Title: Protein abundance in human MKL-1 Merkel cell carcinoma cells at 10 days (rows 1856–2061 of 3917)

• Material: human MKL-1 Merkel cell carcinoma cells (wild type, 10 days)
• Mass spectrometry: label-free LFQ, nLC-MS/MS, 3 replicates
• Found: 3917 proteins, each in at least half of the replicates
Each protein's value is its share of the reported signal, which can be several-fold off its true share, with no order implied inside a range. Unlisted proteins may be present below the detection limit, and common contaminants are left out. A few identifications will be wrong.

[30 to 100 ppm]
• AAAS
• ACBD3
• ACTL6B
• AKAP1
• ALDH5A1
• ALG5
• ANKHD1
• AP2A1
• AP2M1
• APOO
• APPL1
• ARFGAP2
• ARGLU1
• ARL2
• ARPC1B
• ARPC5
• ARPC5L
• ASAH1
• ATG7
• ATL3
• ATP6V0A2
• BCKDHA
• BCS1L
• BOLA2
• BPHL
• BYSL
• CAMK2D
• CAND2
• CARM1
• CCDC6
• CDCP1
• CDH2
• CDKN2C
• CEP170
• CFAP20
• CHLSN
• COG2
• COMMD9
• COX5B
• COX6B1
• CREG1
• CSNK1A1/CSNK1A1L
• CSRP1
• CSTF2
• CSTF2T
• CUL1
• DCUN1D1
• DCUN1D5
• DDX49
• DERA
• DR1
• DRG2
• DYNC1LI2
• EBNA1BP2
• ECI2
• EDC3
• EDF1
• EMC2
• EMC7
• ENSA
• EXOSC5
• FAM136A
• FDXR
• FIS1
• FTSJ3
• GLYR1
• GNPDA1
• GON7
• GRSF1
• GSS
• GSTM2
• GSTM3
• GTF3C3
• GTF3C5
• HAX1
• HDAC1
• HMBS
• HMGA1
• HMOX2
• HOOK1
• HPCAL1
• HSDL2
• IDE
• IDI1
• IPO11
• LACTB2
• LAS1L
• LEMD2
• LNPK
• LRRC40
• LYPLA1
• MAD1L1
• MAP2K1
• MED23
• MGST1
• MIA2
• MMS19
• MNX1
• MON2
• MRPL44
• MRTO4
• MSH3
• MSI2
• MYO1D
• MYO1E
• NAPG
• NCAPH
• NCOA5
• NDUFAF2
• NEK9
• NELFE
• NHP2
• NIFK
• NIPBL
• NOC2L
• NOC3L
• NPTN
• NT5DC2
• NTMT1
• NUDT16L1
• NXN
• PAXBP1
• PC
• PCID2
• PCYT1A/PCYT1B
• PDE12
• PDHX
• PEX11B
• PIGS
• PIGT
• PIN4
• PMVK
• PNKP
• POLE
• POLR1A
• POLR2C
• POLR2E
• POLR3A
• POR
• POU4F3
• PPCS
• PPIF
• PPIL3
• PPP6C
• PREB
• PRIM2
• PRKAR1A
• PRKCA
• PRPF38B
• PRRC2C
• PTPN23
• PUM1
• PUM3
• PUS7
• RELCH
• RFC1
• RNMT
• RPL7L1
• RPS6KB1
• SAMHD1
• SEC61A1
• SELENOI
• SEPTIN3
• SFXN3
• SIGMAR1
• SKIC3
• SLC25A19
• SMAD1
• SNX18
• SNX6
• SPCS3
• STAT1
• STAU1
• TAGLN3
• TBC1D24
• TBC1D9B
• TERF2
• TIMM9
• TMED5
• TMEM11
• TMEM87A
• TOR1A
• TPMT
• TXLNA
• TXNDC17
• TXNL4A
• UBE2Z
• UBFD1
• UBQLN2
• UBTF
• UFC1
• UGDH
• URB1
• VPS36
• VPS50
• WDR11
• WDR18
• WDR36
• WTAP
• XYLB
• YTHDF2
• ZC3H15
• ZC3HAV1L
• ZMYND8
• ZNF148
• ZNF326